# Saccharomyces cerevisiae FPR1, FK506-binding protein 1

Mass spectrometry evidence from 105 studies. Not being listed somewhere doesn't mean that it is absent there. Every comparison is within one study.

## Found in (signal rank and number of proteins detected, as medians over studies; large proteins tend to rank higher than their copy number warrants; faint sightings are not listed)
- colonies — #22 of 2500 (1 study)
- cultured cells — #190 of 2700 (94 studies, middle half 110 to 310)
- meiotic cells — #200 of 2600 (1 study)
- yeast bread (Triticum aestivum with Saccharomyces cerevisiae) — #150 of 1400 (1 study)

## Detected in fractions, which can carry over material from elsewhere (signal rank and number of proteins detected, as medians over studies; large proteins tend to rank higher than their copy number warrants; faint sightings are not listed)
- cultured cells, nucleus — #200 of 3300 (1 study)
- cultured cells, cytosol — #190 of 2600 (1 study)
- cultured cells, polysome fraction F2 (disomes) — #120 of 920 (1 study)
- cultured cells, polysome fraction F3 — #130 of 840 (1 study)
- cultured cells, monosome fraction F1 — #150 of 1000 (1 study)
- cultured cells, polysome fraction F4 — #150 of 810 (1 study)
- cultured cells, heavy polysome fraction F5 — #140 of 680 (1 study)
- cultured cells, carbonate-washed membranes — #330 of 2900 (1 study)
- cultured cells, soluble fraction — #300 of 2200 (2 studies, 210 to 390)
- cultured cells, vacuoles — #310 of 2000 (1 study)
- cultured cells, 12,000 g pellet — #430 of 3600 (1 study)
- cultured cells, mitochondria — #380 of 2700 (4 studies, 230 to 590)
- cultured cells, 24,000 g pellet — #430 of 3400 (1 study)
- cultured cells, 3,000 g pellet — #590 of 3900 (1 study)
- cultured cells, 1,000 g pellet — #620 of 3900 (1 study)
- cultured cells, crude membranes — #580 of 3500 (1 study)
- cultured cells, 6,000 g pellet — #650 of 4000 (1 study)
- cultured cells, insoluble fraction — #640 of 3300 (1 study)
- cultured cells, 78,000 g pellet — #690 of 2800 (1 study)
- cultured cells, chromatin — #840 of 4000 (1 study)

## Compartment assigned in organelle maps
- cytosol — yeast cells

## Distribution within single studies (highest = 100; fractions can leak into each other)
- fractions of cultured cells: carbonate-washed membranes 100, whole 93, crude membranes 60, ER membranes, Rtn1 immunoisolation 41
- fractions of cultured cells: cytosol 100, 3,000 g pellet 28, 12,000 g pellet 26, 24,000 g pellet 25, down to 78,000 g pellet 11

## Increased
- nitrogen limitation (C/N 50) vs carbon limitation — Saccharomyces cerevisiae chemostat cultures at dilution rate 0.2 per hour — 2.2x (n=2)
- Zeocin vs untreated, in wild-type cells — chromatin fraction of alpha-factor G1-arrested Saccharomyces cerevisiae cells — 1.4x (n=3)
- 41°C for 4 h vs 25°C, in wild-type — Saccharomyces cerevisiae BY4741 cells grown in YPD — 3x (n=3)
- tif51A-3 eIF5A mutant vs wild-type, both at 25°C — Saccharomyces cerevisiae BY4741 cells grown in YPD — 2x (n=3)
- desiccated and rehydrated soluble fraction vs total lysate — clarified lysate of Saccharomyces cerevisiae BY4742 cells from log-phase culture — 2.3x (n=3)
- oleate vs glucose as carbon source — whole cells of Saccharomyces cerevisiae strain BY4741 — 1.6x (n=4)

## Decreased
- 12 °C vs 30 °C — Saccharomyces cerevisiae bioethanol strain Ethanol Red grown in anaerobic glucose-limited chemostats — 2.6x (n=3)
- 0.45 mM H2O2 (15 min) vs untreated, monosome fraction — sucrose gradient fractions of formaldehyde-crosslinked cytoplasmic extracts from Saccharomyces cerevisiae BY4741 cells — 1.7x (n=4)
- 10 mM 3-AT (15 min) vs untreated, monosome fraction — sucrose gradient fractions of formaldehyde-crosslinked cytoplasmic extracts from Saccharomyces cerevisiae BY4741 cells — 1.5x (n=4)
- spe1 deletion vs wild type, both under 6 h nitrogen starvation — Saccharomyces cerevisiae BY4741 yeast cells — 1.8x (n=4)
- atg13 deletion vs wild type, both under nitrogen starvation — Saccharomyces cerevisiae W303-derived yeast cells — 1.8x (n=3)
- atg13 pho81 double deletion vs wild type, both under nitrogen starvation — Saccharomyces cerevisiae W303-derived yeast cells — 1.8x (n=3)

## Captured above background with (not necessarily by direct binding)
- Stm1 deltaIDR pull-down vs GFP control pull-down — anti-c-Myc pull-downs from Saccharomyces cerevisiae cells treated with cycloheximide — quantified only in Stm1 deltaIDR (n=3)
- intermembrane space APEX vs no APEX, wild type — streptavidin pull-downs of biotinylated proteins from isolated mitochondria of Saccharomyces cerevisiae — 2.8x (n=4)

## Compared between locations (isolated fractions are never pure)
- pellet vs supernatant fraction, unstressed — high-speed sedimentation fractions of cross-linked lysate of Saccharomyces cerevisiae cells expressing Myc-tagged Tpk3 — 3.9x lower (n=3)

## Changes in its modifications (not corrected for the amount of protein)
- S51 phosphorylation (P20081): 8 days of starvation vs exponential growth, both untreated — Saccharomyces cerevisiae cells grown in SD medium — quantified only in day 8 untreated (n=3)
- T34 phosphorylation (P20081): nocodazole mitotic arrest (90 min) vs early S-phase (30 min) after release from G1 — W303 Saccharomyces cerevisiae cells synchronized in G1 with alpha factor and released — 1.6x higher (n=3)